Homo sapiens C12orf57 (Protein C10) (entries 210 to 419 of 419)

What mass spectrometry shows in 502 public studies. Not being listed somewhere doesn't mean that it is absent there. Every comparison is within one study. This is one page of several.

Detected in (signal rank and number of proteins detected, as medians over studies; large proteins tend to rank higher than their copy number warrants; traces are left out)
- HAP1 cells: no. 3500 of 7100 (6 studies, 1100 to 4300)
- right atrial appendage: no. 2600 of 3900 (1 study)
- A549 cells (Homo sapiens with Human adenovirus C serotype 5): no. 3100 of 5600 (1 study)
- MRC-5 cells (Homo sapiens with Simian adenovirus Y25 with Severe acute respiratory syndrome coronavirus 2): no. 3200 of 5900 (1 study)
- MCF10A cells: no. 3600 of 7400 (3 studies, 2300 to 3700)
- mobilized peripheral blood CD34+ cells: no. 3800 of 8300 (1 study)
- pluripotent stem cell-derived neurons: no. 2600 of 4100 (1 study)
- frontal cortex: no. 3000 of 5100 (2 studies, 2100 to 3900)
- foreskin fibroblasts: no. 3500 of 7200 (1 study)
- 1BR3-hTERT cells: no. 3600 of 7400 (1 study)
- white matter: no. 3000 of 5200 (2 studies, 2000 to 4100)
- aortic smooth muscle cells: no. 3000 of 5300 (1 study)
- stem cell-derived islets: no. 2900 of 4700 (1 study)
- ovarian tumor: no. 3800 of 8100 (2 studies, 3400 to 4200)
- choroid plexus organoids: no. 3300 of 6300 (1 study)
- bone marrow stromal stem cells: no. 2600 of 3700 (1 study)
- T2 cells: no. 2900 of 4700 (1 study)
- fibroblasts: no. 3600 of 7300 (1 study)
- RS4;11 cells: no. 3200 of 5800 (1 study)
- jejunal enteroids: no. 3500 of 6700 (1 study)
- PC-3 cells: no. 3700 of 7600 (3 studies, 2700 to 4300)
- HFF-1 cells: no. 3300 of 6000 (2 studies, 2000 to 4700)
- fibroblasts (Homo sapiens with Murine respirovirus): no. 3600 of 7300 (1 study)
- colorectal tumor: no. 3900 of 8000 (2 studies, 3200 to 4600)
- OECM-1 cells: no. 3500 of 6700 (1 study)
- NCI-H660 cells: no. 4200 of 9500 (1 study)
- kidney cortex: no. 3400 of 6200 (1 study)
- brain: no. 2900 of 4500 (2 studies, 2300 to 3500)
- LS1034 cells: no. 3800 of 7900 (1 study)
- cortical organoids: no. 3000 of 4900 (1 study)
- HepG2 cells: no. 3600 of 6700 (6 studies, 2700 to 5300)
- iPSC-derived neuronal cells: no. 3800 of 7600 (1 study)
- BeWo b30 cells: no. 2800 of 4000 (1 study)
- HFFF2 cells: no. 3600 of 6700 (1 study)
- N/TERT keratinocytes: no. 3000 of 4700 (1 study)
- SK-N-BE(2) cells: no. 3600 of 6600 (2 studies, 3000 to 4200)
- lymphoma cell lines: no. 4300 of 9100 (1 study)
- granulosa cells: no. 3200 of 5200 (2 studies, 2700 to 3700)
- Ramos cells: no. 3300 of 5500 (2 studies, 2400 to 4300)
- HEL92.1.7 cells: no. 3500 of 5800 (1 study)
- substantia nigra: no. 3300 of 5000 (2 studies, 3200 to 3300)
- sperm: no. 3800 of 6800 (2 studies, 2900 to 4700)
- dermal microvascular endothelial cells: no. 3800 of 6700 (2 studies, 3700 to 3800)
- temporal cortex: no. 3400 of 5300 (1 study)
- iPSC-derived astrocytes: no. 3400 of 5200 (1 study)
- leukemic stem/progenitor cells: no. 4100 of 7800 (1 study)
- UT-7 cells: no. 3700 of 5900 (1 study)
- iPSC-derived microglia: no. 3800 of 6500 (1 study)
- lung adenocarcinoma cells: no. 4000 of 7100 (2 studies, 2600 to 5500)
- ovarian clear cell carcinoma cells: no. 3800 of 6100 (1 study)
- HaCaT cells (Homo sapiens with Human alphaherpesvirus 1): no. 3700 of 5800 (1 study)
- U-937 cells: no. 3600 of 5500 (2 studies, 2300 to 4800)
- SET-2 cells: no. 3700 of 5900 (1 study)
- jejunal mucosa: no. 3900 of 6400 (1 study)
- MEL202 R625G-DEG cells: no. 4300 of 7900 (1 study)
- HT-1080 cells: no. 4400 of 8200 (3 studies, 2700 to 4600)
- ARPE-19 cells: no. 4400 of 8300 (1 study)
- GSC456 glioblastoma stem cells: no. 4100 of 7000 (1 study)
- HFFF-TERT fibroblasts (Homo sapiens with human cytomegalovirus): no. 4200 of 7300 (1 study)
- LM3 cells: no. 3600 of 5300 (1 study)
- MDA-MB-468 cells: no. 4600 of 8800 (2 studies, 4500 to 4700)
- HFFF2 cells (Homo sapiens with Human betaherpesvirus 5): no. 4100 of 6800 (1 study)
- prefrontal cortex: no. 4600 of 8500 (1 study)
- HFFF-TERT fibroblasts (Homo sapiens with Human betaherpesvirus 5): no. 4400 of 7800 (1 study)
- iPSC-derived midbrain progenitor cells: no. 4100 of 6700 (1 study)
- GAMG cells: no. 4200 of 7000 (2 studies, 3800 to 4700)
- TIG-3 cells: no. 4100 of 6700 (1 study)
- LNCaP AI cells: no. 4200 of 6700 (1 study)
- KCNR cells: no. 4800 of 8700 (1 study)
- MAST109 cells: no. 4800 of 8700 (1 study)
- induced neurons: no. 3900 of 5900 (3 studies, 1900 to 4500)
- SD-1 cells: no. 3900 of 5700 (1 study)
- DKFZ-BT66 cells: no. 3900 of 5700 (1 study)
- RC-K8 cells: no. 4600 of 7800 (1 study)
- JJN-3 cells: no. 4800 of 8400 (1 study)
- DKFZ-BT40 cells: no. 3900 of 5600 (1 study)
- liver sinusoidal endothelial cells: no. 4300 of 6800 (1 study)
- breast: no. 4500 of 7300 (1 study)
- iPSC-derived macrophages: no. 5000 of 9100 (1 study)
- OCI-Ly1 cells: no. 4700 of 7900 (1 study)
- colon goblet cells: no. 4400 of 6800 (1 study)
- hepatic stellate cells: no. 4300 of 6400 (1 study)
- VL-17A cells: no. 4200 of 6100 (1 study)
- Mast97 cells: no. 5100 of 8700 (1 study)
- iPSC-derived astrocytes (Homo sapiens with JC polyomavirus): no. 4700 of 7600 (1 study)
- LPS141 cells: no. 4500 of 6600 (1 study)
- colorectal cancer organoids: no. 4500 of 6400 (1 study)
- SaOS-2 cells: no. 4700 of 7000 (1 study)
- OV231 cells: no. 4800 of 7200 (1 study)
- cultured cancer cells: no. 5200 of 8300 (1 study)
- head and neck squamous cell carcinoma tumor: no. 5400 of 9200 (1 study)
- iPSC-derived retinal pigment epithelium: no. 5100 of 7600 (1 study)
- embryonic stem cells: no. 5500 of 8900 (3 studies, 1100 to 6100)
- KBM-7 cells: no. 5200 of 7500 (1 study)
- iPSC-derived neural cells: no. 5500 of 8300 (1 study)
- SW1463 cells: no. 5700 of 8600 (1 study)
- LS180 cells: no. 6400 of 11000 (1 study)
- kidney tubular epithelial cells: no. 5900 of 9200 (1 study)
- SK-MEL-28 cells: no. 6500 of 11000 (1 study)

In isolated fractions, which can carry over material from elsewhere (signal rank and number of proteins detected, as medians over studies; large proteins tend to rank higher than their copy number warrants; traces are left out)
- endothelial cell-pericyte junctions, cell-cell junctions: no. 180 of 630 (1 study)
- iPSC-derived astrocytes, extracellular vesicles: no. 730 of 3600 (1 study)
- iPSC-derived astrocytes, extracellular vesicles (Homo sapiens with JC polyomavirus): no. 810 of 3600 (1 study)
- SH-SY5Y cells, plasma membrane: no. 1300 of 4600 (1 study)
- neuroblastoma xenograft, plasma membrane: no. 1300 of 4300 (1 study)

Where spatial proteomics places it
- cytosol: U2OS cells, iPSC-CMs
- cytosol, including cytoskeleton: HCC827 cells
- plasma membrane (UniProt gives cytoplasm): HEK293 cells

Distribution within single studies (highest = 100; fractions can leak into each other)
- MCF7 cells 100, HCC1954 cells 86, LCC2 cells 84, HCC1187 cells 73, down to BT-549 cells 43
- RKO cells 100, induced pluripotent stem cells 54, HT-29 cells 20
- THP-1 cells 100, Kasumi-1 cells 99, RS4;11 cells 87, HEL92.1.7 cells 72, down to KG-1 cells 10
- SUP-B15 cells 100, COG-LL-319h cells 96, RCH-ACV cells 92, Kasumi-2 cells 88, down to MN-60 cells 17
- 2102Ep cells 100, embryonic stem cells 43, foreskin fibroblasts 18
- SK-N-AS cells 100, Jurkat cells 76, CAL-33 cells 39, HEK293T cells 22
- SNU-387 cells 100, PH5CH hepatocytes 70, HLE cells 51, PLC/PRF/5 cells 43, down to HuH-1 cells 4
- SNU-387 cells 100, PH5CM-LTb1 cells 87, PH5CH cells 70, PH5CH-LTm cells 68, down to HuH-1 cells 4
- NCI-H23 cells culture medium 100, NCI-H1437 cells culture medium 39, NCI-H1975 cells culture medium 30
- CaOV3 cells 100, NIH:OVCAR-3 cells 69, SK-OV-3 cells 68, A2780 cells 61, down to ES-2 cells 47
- fractions of neural stem cells: cytosol 100, whole 83, nucleus 23

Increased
- 22Rv1 prostate cancer cells vs benign RWPE-1 cells, both in MEM [human 22Rv1 prostate cancer cells vs human RWPE-1 benign prostate epithelial cells]: quantified only in 22Rv1 (n=3)
- triple-negative breast tumor vs matched adjacent non-tumor tissue [surgically resected breast tissue from patients with triple-negative breast cancer]: 2.4× (n=9)
- chronic heat stress 39 °C for 4 days vs 37 °C, Hsp90α knockout [human HEK293T cells]: 1.8× (n=3)
- HCMV infection (72 h) vs mock, in ZAP knockout cells [human HFF-1 foreskin fibroblasts]: quantified only in KO HCMV 72h (n=4)
- Inflachromene (5 days) vs untreated [proliferative early-passage human IMR90 lung fibroblasts]: 1.7× (n=3)
- day 6 vs day 0 of neuronal differentiation [H9 human embryonic stem cells differentiating into induced neurons by NGN2 induction]: 1.3× (n=2)
- day 8 vs day 0 of neuronal differentiation [H9 human embryonic stem cells differentiating into induced neurons by NGN2 induction]: 1.5× (n=2)
- day 10 vs day 0 of neuronal differentiation [H9 human embryonic stem cells differentiating into induced neurons by NGN2 induction]: 1.6× (n=2)
- day 12 vs day 0 of neuronal differentiation [H9 human embryonic stem cells differentiating into induced neurons by NGN2 induction]: 1.6× (n=2)
- day 7 of neuronal induction vs undifferentiated iPSCs [human iPSC-derived cells carrying doxycycline-inducible NGN2, cultured feeder-free]: 1.8× (n=3)
- day 14 of neuronal induction vs undifferentiated iPSCs [human iPSC-derived cells carrying doxycycline-inducible NGN2, cultured feeder-free]: 2.3× (n=3)
- day 1 vs day 0 of doxycycline-induced NGN3 differentiation [human NGN3-inducible iPSC-derived neurons (NGN3m line) differentiated in culture]: 2.5× (n=3)
- day 3 vs day 0 of doxycycline-induced NGN3 differentiation [human NGN3-inducible iPSC-derived neurons (NGN3m line) differentiated in culture]: 2.2× (n=3)
- CTL019 CAR-T cells (3 days) vs no CAR-T cells, non-targeting control [human JeKo-1 mantle cell lymphoma cells with CRISPR activation]: 1.9× (n=3)
- pitavastatin (24 h) vs DMSO, in BRAF-inhibitor resistant cells [human K029A melanoma cells]: 1.9× (n=3)
- pitavastatin plus GGPP vs pitavastatin alone, in BRAF-inhibitor resistant cells [human K029A melanoma cells]: 1.4× (n=3)
- LNCaP prostate cancer cells vs benign RWPE-1 cells, both in MEM [human LNCaP prostate cancer cells vs human RWPE-1 benign prostate epithelial cells]: quantified only in LNCaP (n=3)
- day 15 of differentiation vs day 0, wild type [human LUHMES cells differentiated towards neurons in culture]: 1.6× (n=3)
- TGF-β1 (10 days) vs untreated [human MCF10A cells]: 1.3× (n=2)
- pomalidomide (24 h) vs DMSO [human MM.1S multiple myeloma cells]: 1.9× (n=2)
- ZNF217 knockout vs wild type [human RC-K8 lymphoma cell clones]: 1.7× (n=4)
- VZV infection (22 h) vs uninfected [human SK-N-BE2 neuroblastoma cells]: 1.6× (n=4)
- EZH2 inhibitor vs DMSO [human SU-DHL-6 diffuse large B cell lymphoma cells]: 2× (n=4)

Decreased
- riboflavin-deficient vs 1 µM riboflavin medium, 144 h [human A375 melanoma cells]: 1.6× (n=5)
- NS1 G184R vs NS1 G184 virus (S103/I106 background) [human A549 cells]: 1.7× (n=6)
- 24 h after induction vs uninduced, both DMSO vehicle [chromatin fraction of human BLaER1 cells]: 1.9× (n=3)
- 100 U interferon-beta vs vehicle at time point 7 [primary human CD4 T cells]: 1.7× (n=4)
- 1000 U interferon-beta vs vehicle at time point 7 [primary human CD4 T cells]: 1.7× (n=4)
- FBL knockdown vs scrambled control, 96 h [cultured human cells]: 1.5× (n=3)
- embryoid body differentiation vs undifferentiated stem cells [embryoid bodies differentiated from human HS980 embryonic stem cells vs human HS980 embryonic stem cells]: 1.4× (n=3)
- HSV-1 infection 36 h vs 0 h [human gingival fibroblasts cultured in vitro]: 1.7× (n=3)
- HSV-1 infection 48 h vs 0 h [human gingival fibroblasts cultured in vitro]: 1.7× (n=3)
- HSV-1 infection 72 h vs 0 h [human gingival fibroblasts cultured in vitro]: 1.9× (n=3)
- hypoxia (1% O2, 1 week) vs normoxia (21% O2) [human HEK293 wild-type cells]: 1.8× (n=3)
- vaccinia virus 18 h vs 18 h mock [human HFFF-TERT fibroblasts]: 1.4× (n=3)
- MVA infection (18 h) vs mock-infected [human HFFF-TERT telomerase-immortalised foreskin fibroblasts]: 1.9× (n=2)
- MVA infection with cytosine arabinoside (18 h) vs mock-infected [human HFFF-TERT telomerase-immortalised foreskin fibroblasts]: 1.7× (n=2)
- Torin2 (24 h) vs DMSO [human HMC3 microglial cells]: 2.1× (n=3)
- Zika virus infection vs mock, in empty-vector control cells [human Huh7.5 hepatoma cells transduced with lentivirus]: 2.4× (n=4)
- replicative senescent vs proliferative, both ATP-supplemented [NP-40-soluble fraction of human IMR90 lung fibroblasts]: 1.5× (n=4)
- DMAG-17 (3 days) vs untreated [proliferative early-passage human IMR90 lung fibroblasts]: 1.7× (n=3)
- serum starvation (0.01% FBS, 1 day) vs complete medium [proliferative early-passage human IMR90 lung fibroblasts]: 1.7× (n=3)
- hydrogen peroxide (2 h, lysed 24 h later) vs untreated [proliferative early-passage human IMR90 lung fibroblasts]: 1.7× (n=3)
- Ngn2-induced neurons (18 days) vs hiPSCs [human hiPSC-derived Ngn2-induced neurons vs human hiPSCs]: 2.4× (n=2)
- ATG12 knockout vs wild type [day-12 induced neurons derived from human H9 embryonic stem cells]: 2.8× (n=3)
- day 15 vs day 9 of differentiation [human iPSC-derived NGN2-induced glial-free excitatory neurons (igNeurons) differentiated from iPSCs]: 1.7× (n=3)
- TNFα and IL-1β stimulation (14 days) vs unstimulated [small extracellular vesicles from the supernatant of human iPSC-derived astrocytes]: 1.6× (n=5)
- day 5 vs day 3 of doxycycline-induced NGN3 differentiation [human NGN3-inducible iPSC-derived neurons (NGN3m line) differentiated in culture]: 2.2× (n=3)
- day 9 of differentiation vs day 0 iPSCs [human Ff-I01 iPSCs differentiated into hepatocyte-like cells in 2D culture]: 1.9× (n=3)
- day 11 of differentiation vs day 0 iPSCs [human Ff-I01 iPSCs differentiated into hepatocyte-like cells in 2D culture]: 2.1× (n=3)
- day 13 of differentiation vs day 0 iPSCs [human Ff-I01 iPSCs differentiated into hepatocyte-like cells in 2D culture]: 1.9× (n=3)
- day 17 of differentiation vs day 0 iPSCs [human Ff-I01 iPSCs differentiated into hepatocyte-like cells in 2D culture]: 3.1× (n=2)
- day 21 of differentiation vs day 0 iPSCs [human Ff-I01 iPSCs differentiated into hepatocyte-like cells in 2D culture]: 2.1× (n=3)
- differentiation day 3 (72 h) vs proliferating myoblasts (day -1) [immortalized human KM155C25 skeletal muscle satellite cells]: 1.4× (n=3)
- differentiation day 4 (96 h) vs proliferating myoblasts (day -1) [immortalized human KM155C25 skeletal muscle satellite cells]: 1.5× (n=3)
- hepatocellular carcinoma vs intrahepatic cholangiocarcinoma on normal liver [fresh-frozen tumour tissue from patients with liver or bile duct cancers]: 6.3× (n=6)
- compound T (48 h) vs DMSO [human LNCaP cells]: 1.8× (n=3)
- STARD7 shRNA knockdown vs control shRNA [human MCF7 breast cancer cells]: 1.8× (n=3)
- palbociclib (7 days) vs DMSO [serum-free culture medium of human MDA-MB-231 breast cancer cells]: 1.4× (n=3)
- talazoparib (50 nM, 48 h) vs DMSO [human MEL202 uveal melanoma cells with SF3B1 R625G mutation]: 1.3× (n=3)
- day 2 vs day 0 of adipogenic induction, no inhibitor [human mesenchymal stem cells during induced adipogenic differentiation]: 1.7× (n=3)
- palbociclib (24 h) vs DMSO [human MM.1S multiple myeloma cells]: 1.5× (n=2)
- dexamethasone vs solvent control [human MM1.S multiple myeloma cells]: 1.6× (n=4)
- dexamethasone plus spironolactone 10 µM vs solvent control [human MM1.S multiple myeloma cells]: 2× (n=4)
- E14 (1 µM, 18 h) vs DMSO [human MM.1S multiple myeloma cells]: 3.1× (n=4)
- ALKAL2 with lorlatinib vs ALKAL2 alone, 24 h [human NB1 neuroblastoma cells]: 1.8× (n=2)
- IFN-γ (48 h) vs no IFN-γ, both with negative control siRNA [human NCI-H1944 lung adenocarcinoma cells]: 1.4× (n=3)
- day 59 duct-like organoids vs day 13 pancreatic progenitors [pancreatic cells differentiated in vitro from human embryonic stem cell line HUES8]: 1.3× (n=3)
- 5 uM brequinar (24 h) vs DMSO [human PaTu-8902 pancreatic cancer cells]: 1.8× (n=3)
- day 3 vs day 0 of neuronal induction, 2D culture [human ReNcell neural stem cells differentiated into neurons]: 1.8× (n=2)
- day 18 vs day 0 of neuronal induction, 2D culture [human ReNcell neural stem cells differentiated into neurons]: 1.5× (n=2)
- palbociclib alone (enlarged) vs palbociclib plus Torin1 for 6 days [human RPE1 cells arrested in G1 with palbociclib]: 1.4× (n=3)
- retinoic acid in 10% FBS for 6 days vs undifferentiated [human SH-SY5Y neuroblastoma cells]: 1.7× (n=3)
- FB23-2 (8 µM, 24 h) vs DMSO [patient-derived SU-DIPGXIII diffuse midline glioma cells]: quantified only in DMSO control (n=3)
- oxaliplatin vs untreated, both with OGT knockdown [human SW620 colorectal cancer cells]: 1.9× (n=3)
- TNF plus cycloheximide (24 h) vs before treatment [culture supernatant of human THP-1 cells]: 1.7× (n=4)
- PMA-differentiated M0 macrophages vs undifferentiated THP-1 monocytes [PMA-differentiated human THP-1 macrophages vs human THP-1 cells]: 2.1× (n=3)
- DON vs untreated [human U937 promonocytic cells]: 1.5× (n=3)
- DON plus prostratin vs untreated [human U937 promonocytic cells]: 1.4× (n=3)

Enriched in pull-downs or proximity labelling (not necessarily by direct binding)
- SH-SZT2 pull-down (starved) vs SH-GFP pull-down [anti-Strep pull-downs from human HEK293 Flp-In T-REx cells inducibly expressing SH-tagged bait]: quantified only in SZT2 starved (n=6)
- EGFP-MAST1 truncation mast27 pull-down vs EGFP alone [GFP-Trap pull-downs from human HEK293 cells overexpressing EGFP-tagged constructs]: 31× (n=3)
- EGFP-MAST1 truncation mast116 pull-down vs EGFP alone [GFP-Trap pull-downs from human HEK293 cells overexpressing EGFP-tagged constructs]: 37× (n=3)
- EGFP-MAST1 truncation mast168 pull-down vs EGFP alone [GFP-Trap pull-downs from human HEK293 cells overexpressing EGFP-tagged constructs]: 18× (n=3)

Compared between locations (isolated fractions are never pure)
- embryonal carcinoma cells vs foreskin fibroblasts [Homo sapiens]: 5.9× higher (n=3)
- membrane/organelle fraction vs cytosol, resting cells [Homo sapiens CD4+ T cells]: 3.5× lower (n=3)
- HepG2 cells vs PH5CH hepatocytes [Homo sapiens]: 11× lower (n=3)
- HT-29 cells vs iPSCs [Homo sapiens]: 2.4× lower (n=3)
- KURAMOCHI vs CAOV3 cells [Homo sapiens]: 2× lower (n=6)
- nucleus vs whole cell input [human neural stem cells]: 3.5× lower (n=4)
- nucleus vs cytosol [human neural stem cells]: 4.4× lower (n=4)
- RKO cells vs iPSCs [Homo sapiens]: 1.8× higher (n=3)

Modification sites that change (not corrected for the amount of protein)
- K101 acetylation (Q99622): MS-275 (3 µM, 24 h) vs untreated [human HAP1 cells]: 1.4× lower (n=3)